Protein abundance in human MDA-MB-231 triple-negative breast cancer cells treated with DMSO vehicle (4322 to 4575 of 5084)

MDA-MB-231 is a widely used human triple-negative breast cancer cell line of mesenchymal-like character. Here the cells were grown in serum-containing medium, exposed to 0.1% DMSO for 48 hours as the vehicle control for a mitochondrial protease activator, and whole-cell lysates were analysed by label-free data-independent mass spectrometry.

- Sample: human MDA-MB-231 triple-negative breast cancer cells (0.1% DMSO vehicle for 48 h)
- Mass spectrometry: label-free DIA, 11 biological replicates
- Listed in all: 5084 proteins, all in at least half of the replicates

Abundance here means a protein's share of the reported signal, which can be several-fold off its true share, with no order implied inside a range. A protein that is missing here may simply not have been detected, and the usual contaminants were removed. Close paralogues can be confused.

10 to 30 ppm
- ACOT8 Acyl-coenzyme A thioesterase 8
- ADARB1 Double-stranded RNA-specific editase 1
- AFDN Afadin
- AKAP1 A-kinase anchor protein 1, mitochondrial
- AKAP17A A-kinase anchor protein 17A
- AKAP8 A-kinase anchor protein 8
- ALDH5A1 Succinate-semialdehyde dehydrogenase, mitochondrial
- ARHGAP12 Rho GTPase-activating protein 12
- ARHGAP5 Rho GTPase-activating protein 5
- ARHGEF7 Rho guanine nucleotide exchange factor 7
- ARMC10 Armadillo repeat-containing protein 10
- ARNT Aryl hydrocarbon receptor nuclear translocator
- ATF7IP Activating transcription factor 7-interacting protein 1
- ATP11C Phospholipid-transporting ATPase IG
- B3GAT3 Galactosylgalactosylxylosylprotein 3-beta-glucuronosyltransferase 3
- BAG5 BAG family molecular chaperone regulator 5
- BAZ1A Bromodomain adjacent to zinc finger domain protein 1A
- BCAR3 Breast cancer anti-estrogen resistance protein 3
- BLOC1S3 Biogenesis of lysosome-related organelles complex 1 subunit 3
- BMI1 Polycomb complex protein BMI-1
- BRAT1 Integrator complex assembly factor BRAT1
- BRD1 Bromodomain-containing protein 1
- BRD2 Bromodomain-containing protein 2
- C5orf24 UPF0461 protein C5orf24
- CACUL1 CDK2-associated and cullin domain-containing protein 1
- CASP4 Caspase-4
- CBLB E3 ubiquitin-protein ligase CBL-B
- CBLL1 E3 ubiquitin-protein ligase Hakai
- CCDC127 Coiled-coil domain-containing protein 127
- CCDC137 Coiled-coil domain-containing protein 137
- CCDC88A Girdin
- CCNDBP1 Cyclin-D1-binding protein 1
- CD99L2 CD99 antigen-like protein 2
- CDC42SE2 CDC42 small effector protein 2
- CDK5RAP1 Mitochondrial tRNA methylthiotransferase CDK5RAP1
- CEMIP2 Cell surface hyaluronidase CEMIP2
- CEP41 Centrosomal protein of 41 kDa
- CETN2 Centrin-2
- CFAP298 Cilia- and flagella-associated protein 298
- CIZ1 Cip1-interacting zinc finger protein
- CLCC1 Chloride channel CLIC-like protein 1
- COG1 Conserved oligomeric Golgi complex subunit 1
- COG8 Conserved oligomeric Golgi complex subunit 8
- COL18A1 Collagen alpha-1(XVIII) chain
- COMMD2 COMM domain-containing protein 2
- COMMD3 COMM domain-containing protein 3
- COQ9 Ubiquinone biosynthesis protein COQ9, mitochondrial
- COX11 Cytochrome c oxidase assembly protein COX11, mitochondrial
- CPNE2 Copine-2
- CUX1 Homeobox protein cut-like 1
- CWC22 Pre-mRNA-splicing factor CWC22 homolog
- CYP20A1 Cytochrome P450 20A1
- DDX19B ATP-dependent RNA helicase DDX19B
- DDX55 ATP-dependent RNA helicase DDX55
- DENND4C DENN domain-containing protein 4C
- DHRSX Polyprenol dehydrogenase
- DIS3L2 DIS3-like exonuclease 2
- DNAJC1 DnaJ homolog subfamily C member 1
- DNAJC16 DnaJ homolog subfamily C member 16
- DNAJC21 DnaJ homolog subfamily C member 21
- DNAJC5 DnaJ homolog subfamily C member 5
- DOCK5 Dedicator of cytokinesis protein 5
- DTX3L E3 ubiquitin-protein ligase DTX3L
- DVL2 Segment polarity protein dishevelled homolog DVL-2
- DYNLL2 Dynein light chain 2, cytoplasmic
- EP400 E1A-binding protein p400
- EPB41 Protein 4.1
- EPN1 Epsin-1
- FAM114A2 Protein FAM114A2
- FANCD2 Fanconi anemia group D2 protein
- FOXK2 Forkhead box protein K2
- GAN Gigaxonin
- GAS6 Growth arrest-specific protein 6
- GFER FAD-linked sulfhydryl oxidase ALR
- GINS1 DNA replication complex GINS protein PSF1
- GIT2 ARF GTPase-activating protein GIT2
- GLE1 mRNA export factor GLE1
- GNL2 Nucleolar GTP-binding protein 2
- GOLGA4 Golgin subfamily A member 4
- GTF2H4 General transcription factor IIH subunit 4
- HINT2 Adenosine 5'-monophosphoramidase HINT2
- HIP1 Huntingtin-interacting protein 1
- HMG20A High mobility group protein 20A
- HMGN4 High mobility group nucleosome-binding domain-containing protein 4
- HMMR Hyaluronan mediated motility receptor
- HPS3 BLOC-2 complex member HPS3
- HTATIP2 Protein HTATIP2
- INCENP Inner centromere protein
- INPP1 Inositol polyphosphate 1-phosphatase
- IVNS1ABP Influenza virus NS1A-binding protein
- KCNAB2 Voltage-gated potassium channel subunit beta-2
- KDM4B Lysine-specific demethylase 4B
- KIAA1671 Uncharacterized protein KIAA1671
- KIF2C Kinesin-like protein KIF2C
- KIRREL1 Kin of IRRE-like protein 1
- KNTC1 Kinetochore-associated protein 1
- L2HGDH L-2-hydroxyglutarate dehydrogenase, mitochondrial
- LAMA5 Laminin subunit alpha-5
- MAP3K4 Mitogen-activated protein kinase kinase kinase 4
- MAZ Myc-associated zinc finger protein
- MECR Enoyl-[acyl-carrier-protein] reductase, mitochondrial
- MED12 Mediator of RNA polymerase II transcription subunit 12
- MED15 Mediator of RNA polymerase II transcription subunit 15
- METTL16 RNA N(6)-adenosine-methyltransferase METTL16
- METTL3 N(6)-adenosine-methyltransferase catalytic subunit METTL3
- MFN1 Mitofusin-1
- MIB1 E3 ubiquitin-protein ligase MIB1
- MICAL3 [F-actin]-monooxygenase MICAL3
- MICU1 Calcium uptake protein 1, mitochondrial
- MIOS GATOR2 complex protein MIOS
- MLH1 DNA mismatch repair protein Mlh1
- MLST8 Target of rapamycin complex subunit LST8
- MRPL30 Large ribosomal subunit protein uL30m
- MRPL32 Large ribosomal subunit protein bL32m
- MSL1 Male-specific lethal 1 homolog
- MT1X Metallothionein-1X
- MTMR14 Phosphatidylinositol-3,5-bisphosphate 3-phosphatase MTMR14
- MTOR Serine/threonine-protein kinase mTOR
- NAA35 N-alpha-acetyltransferase 35, NatC auxiliary subunit
- NDUFAF4 NADH dehydrogenase [ubiquinone] 1 alpha subcomplex assembly factor 4
- NEDD4L E3 ubiquitin-protein ligase NEDD4-like
- NEMP1 Nuclear envelope integral membrane protein 1
- NIPA1 Magnesium transporter NIPA1
- NIPBL Nipped-B-like protein
- NOM1 Nucleolar MIF4G domain-containing protein 1
- NT5DC2 5'-nucleotidase domain-containing protein 2
- NUDT10/NUDT11 Diphosphoinositol polyphosphate phosphohydrolase 3-alpha
- OCRL Inositol polyphosphate 5-phosphatase OCRL
- OSBPL11 Oxysterol-binding protein-related protein 11
- OSBPL6 Oxysterol-binding protein-related protein 6
- PAK4 Serine/threonine-protein kinase PAK 4
- PBX2 Pre-B-cell leukemia transcription factor 2
- PEX16 Peroxisomal membrane protein PEX16
- PHACTR4 Phosphatase and actin regulator 4
- PHF2 Lysine-specific demethylase PHF2
- PHLDA2 Pleckstrin homology-like domain family A member 2
- PI4KA Phosphatidylinositol 4-kinase alpha
- PIP4K2C Phosphatidylinositol 5-phosphate 4-kinase type-2 gamma
- PLAUR Urokinase plasminogen activator surface receptor
- PLEKHG4 Puratrophin-1
- PLPP1 Phospholipid phosphatase 1
- POLG DNA polymerase subunit gamma-1
- POLR1H DNA-directed RNA polymerase I subunit RPA12
- POLRMT DNA-directed RNA polymerase, mitochondrial
- PPP1R11 E3 ubiquitin-protein ligase PPP1R11
- PPP1R2 Protein phosphatase inhibitor 2
- PREB Guanine nucleotide-exchange factor SEC12
- PRKACB cAMP-dependent protein kinase catalytic subunit beta
- PXMP2 Peroxisomal membrane protein 2
- PYGO2 Pygopus homolog 2
- RAB29 Ras-related protein Rab-7L1
- RBM6 RNA-binding protein 6
- RBMS3 RNA-binding motif, single-stranded-interacting protein 3
- RCOR3 REST corepressor 3
- RHBDD2 Rhomboid domain-containing protein 2
- RICTOR Rapamycin-insensitive companion of mTOR
- RIOK2 Serine/threonine-protein kinase RIO2
- RIPOR1 Rho family-interacting cell polarization regulator 1
- RMND5A E3 ubiquitin-protein transferase RMND5A
- RRP36 Ribosomal RNA processing protein 36 homolog
- RTF2 Replication termination factor 2
- SBF1 Myotubularin-related protein 5
- SCRN2 Secernin-2
- SDHC Succinate dehydrogenase cytochrome b560 subunit, mitochondrial
- SEC11C Signal peptidase complex catalytic subunit SEC11C
- SELENOO Protein adenylyltransferase SelO, mitochondrial
- SERINC1 Serine incorporator 1
- SIRT5 NAD-dependent protein deacylase sirtuin-5, mitochondrial
- SLC1A3 Excitatory amino acid transporter 1
- SLC25A17 Peroxisomal membrane protein PMP34
- SLC25A19 Mitochondrial thiamine pyrophosphate carrier
- SLC30A5 Proton-coupled zinc antiporter SLC30A5
- SLC30A6 Zinc transporter 6
- SLC37A2 Glucose-6-phosphate exchanger SLC37A2
- SMARCD3 SWI/SNF-related matrix-associated actin-dependent regulator of chromatin subfamily D member 3
- SMG9 Nonsense-mediated mRNA decay factor SMG9
- SNX33 Sorting nexin-33
- SP1 Transcription factor Sp1
- SPIRE1 Protein spire homolog 1
- SPTY2D1 Protein SPT2 homolog
- SRGAP1 SLIT-ROBO Rho GTPase-activating protein 1
- SRR Serine racemase
- STEEP1 STING ER exit protein
- STK10 Serine/threonine-protein kinase 10
- STK25 Serine/threonine-protein kinase 25
- STXBP5 Syntaxin-binding protein 5
- SUGP1 SURP and G-patch domain-containing protein 1
- TAF6 Transcription initiation factor TFIID subunit 6
- TANGO6 Transport and Golgi organization protein 6 homolog
- TBC1D10B TBC1 domain family member 10B
- TDP1 Tyrosyl-DNA phosphodiesterase 1
- TJAP1 Tight junction-associated protein 1
- TMEM50A Transmembrane protein 50A
- TNIP1 TNFAIP3-interacting protein 1
- TP63 Tumor protein 63
- TRAF3IP2 E3 ubiquitin ligase TRAF3IP2
- TRAPPC6B Trafficking protein particle complex subunit 6B
- TRIT1 tRNA dimethylallyltransferase
- TSC22D4 TSC22 domain family protein 4
- TSEN15 tRNA-splicing endonuclease subunit Sen15
- UBA52 Ubiquitin-ribosomal protein eL40 fusion protein
- UBE4B Ubiquitin conjugation factor E4 B
- UBR2 E3 ubiquitin-protein ligase UBR2
- UBXN6 UBX domain-containing protein 6
- UNC93B1 Protein unc-93 homolog B1
- USP3 Ubiquitin carboxyl-terminal hydrolase 3
- UTP11 Probable U3 small nucleolar RNA-associated protein 11
- VCPIP1 Deubiquitinating protein VCPIP1
- VIPAS39 Spermatogenesis-defective protein 39 homolog
- WIPI2 WD repeat domain phosphoinositide-interacting protein 2
- YTHDC2 3'-5' RNA helicase YTHDC2
- ZC3H13 Zinc finger CCCH domain-containing protein 13
- ZC3H7B Zinc finger CCCH domain-containing protein 7B
- ZMYM2 Zinc finger MYM-type protein 2
- ZNF330 Zinc finger protein 330
- ZYG11B Protein zyg-11 homolog B
- ZZEF1 Zinc finger ZZ-type and EF-hand domain-containing protein 1

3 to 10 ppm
- ABLIM3 Actin-binding LIM protein 3
- BARGIN/SH3BP1 Bargin
- BCL9L B-cell CLL/lymphoma 9-like protein
- CAV2 Caveolin-2
- COX18 Cytochrome c oxidase assembly protein COX18, mitochondrial
- DDHD2 Triacylglycerol hydrolase DDHD2
- DIP2B Disco-interacting protein 2 homolog B
- DNAJC17 DnaJ homolog subfamily C member 17
- EEFSEC Selenocysteine-specific elongation factor
- EGLN1 Egl nine homolog 1
- FOXJ2 Forkhead box protein J2
- INPP4B Inositol polyphosphate 4-phosphatase type II
- KNOP1 Lysine-rich nucleolar protein 1
- MKRN2 E3 ubiquitin-protein ligase makorin-2
- MTMR1 Phosphatidylinositol-3-phosphate phosphatase MTMR1
- NCBP2AS2 Protein NCBP2AS2
- P4HTM Transmembrane prolyl 4-hydroxylase
- PIK3CB Phosphatidylinositol 4,5-bisphosphate 3-kinase catalytic subunit beta isoform
- QSOX1 Sulfhydryl oxidase 1
- RALGAPB Ral GTPase-activating protein subunit beta
- RANBP10 Ran-binding protein 10
- RBM33 RNA-binding protein 33
- RELCH RAB11-binding protein RELCH
- SIN3B Paired amphipathic helix protein Sin3b
- SLC12A9 Solute carrier family 12 member 9
- SMG1 Serine/threonine-protein kinase SMG1
- SORBS3 Vinexin
- SRFBP1 Serum response factor-binding protein 1
- TAB2 TGF-beta-activated kinase 1 and MAP3K7-binding protein 2
- TFDP1 Transcription factor Dp-1
- TMEM201 Transmembrane protein 201
- TMEM237 Transmembrane protein 237
- TSC2 Tuberin
- USP16 Ubiquitin carboxyl-terminal hydrolase 16
- VPS50 Syndetin
- ZNF512 Zinc finger protein 512
- ZWILCH Protein zwilch homolog